NCU02979 – AMP deaminase, Neurospora crassa

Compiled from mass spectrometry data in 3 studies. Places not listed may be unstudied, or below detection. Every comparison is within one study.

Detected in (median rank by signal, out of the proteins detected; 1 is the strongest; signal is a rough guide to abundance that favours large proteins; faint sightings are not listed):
conidia; no. 1200 of 3600 (1 study)
cultured cells; no. 1100 of 3200 (2 studies, 960 to 1300)
mycelium; no. 1300 of 3600 (1 study)